# Metal transporter CNNM1 (CNNM1) in Homo sapiens

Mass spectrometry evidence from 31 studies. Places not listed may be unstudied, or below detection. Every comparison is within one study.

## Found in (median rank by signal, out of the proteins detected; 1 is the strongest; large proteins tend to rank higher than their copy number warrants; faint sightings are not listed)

• perirhinal cortex	rank 1200 of 4900 (1 study)
• white matter	rank 1800 of 6900 (1 study)
• prefrontal cortex	rank 2500 of 8500 (1 study)
• hippocampus	rank 2200 of 5300 (1 study)
• temporal cortex	rank 2500 of 4800 (2 studies, 2000 to 2900)
• A549 cells (Homo sapiens with Influenza A virus)	rank 4300 of 8800 (2 studies, 3800 to 4700)
• CA1 region of hippocampus	rank 3500 of 5300 (1 study)
• cerebral cortex	rank 3600 of 5500 (1 study)
• A549 cells	rank 4400 of 7700 (4 studies, 2700 to 5400)
• MDA-MB-468 cells	rank 5600 of 11000 (1 study)
• HEK293 cells	rank 5500 of 10000 (2 studies, 5400 to 5500)
• Huh7 cells	rank 5300 of 9100 (2 studies, 3700 to 6800)
• Flp-In T-REx 293 cells	rank 5400 of 8300 (1 study)
• SH-SY5Y cells	rank 5800 of 8700 (1 study)
• KCNR cells	rank 6000 of 8700 (1 study)
• D283 Med cells	rank 6500 of 9600 (1 study)

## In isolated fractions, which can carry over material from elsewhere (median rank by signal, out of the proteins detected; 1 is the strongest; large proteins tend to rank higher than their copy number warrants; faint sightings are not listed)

• PANC-1 cells, cell surface	rank 430 of 1400 (1 study)
• A549 cells, early endosomes (Homo sapiens with Influenza A virus)	rank 1600 of 7400 (1 study)
• A549 cells, late endosomes (Homo sapiens with Influenza A virus)	rank 1800 of 7200 (1 study)
• angular gyrus, sarkosyl-insoluble fraction	rank 2000 of 7500 (1 study)

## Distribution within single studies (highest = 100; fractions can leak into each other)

• COG-LL-317 cells 100, MOLT-13 cells 74, PF-382 cells 58, COG-LL-402h cells 44, down to DND-41 cells 4

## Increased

• tamoxifen-resistant (TAMR) vs parental, both serum-starved and unstimulated [human MCF7 breast cancer cells]: 5.7× (n=3)
• tamoxifen-resistant (TAMR) cells with 4-hydroxytamoxifen vs parental cells in normal medium [human MCF7 breast cancer cells]: 3× (n=3)
• ALKAL2 with lorlatinib vs ALKAL2 alone, 24 h [human NB1 neuroblastoma cells]: 1.4× (n=2)
• RMC-7977 (168 h) vs DMSO [human PANC-1 pancreatic cancer cells]: 5× (n=3)
• JNJ-64619178 plus indisulam (96 h) vs DMSO [human PSN1 pancreatic cancer cells]: 1.9× (n=8)

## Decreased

• influenza A virus infection (18 h) vs mock [human A549 cells]: 1.6× (n=3)
• COX6B1 knockout vs wild type [human HEK293 cells]: 2.2× (n=3)
• ATP5F1B knockout vs wild type [human HEK293 cells]: 2.3× (n=3)
• CL1-5 cell line vs CL1-0 cell line [membrane proteins from human lung adenocarcinoma cell lines]: 2.5× (n=3)
• long-term estrogen-deprived (LTED) vs parental, both serum-starved and unstimulated [human MCF7 breast cancer cells]: quantified only in parental 0 min (n=3)

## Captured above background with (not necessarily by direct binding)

• SLC6A8 wild-type pull-down vs GFP alone [Strep-Tactin pull-downs from human HEK293 Jump-In cells expressing Strep-HA tagged bait]: quantified only in SLC6A8 WT (n=2)
• biotinylated glycoproteins vs non-biotinylated background, parental cells [cell surface of human 293T cells]: 64× (n=4)

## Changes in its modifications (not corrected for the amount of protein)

• S722 phosphorylation (Q9NRU3): 10% serum (10 min) vs untreated [human ML-1 cells]: 2.3× lower (n=4)
• S850 phosphorylation (Q9NRU3): 10% serum (10 min) vs untreated [human ML-1 cells]: 37× higher (n=4)
• T821 phosphorylation (Q9NRU3): 10% serum (10 min) vs untreated [human ML-1 cells]: 9.7× lower (n=4)
• T824 phosphorylation (Q9NRU3): 10% serum (10 min) vs untreated [human ML-1 cells]: 11× higher (n=4)
• T924 and/or S926 phosphorylation (Q9NRU3): vvDD-IL2 vaccinia virus infection vs mock [human PANC-1 pancreatic carcinoma cells]: 2.1× higher (n=4)
• Y856 phosphorylation (Q9NRU3): 10% serum (10 min) vs untreated [human BT-474 cells]: 1.9× lower (n=4)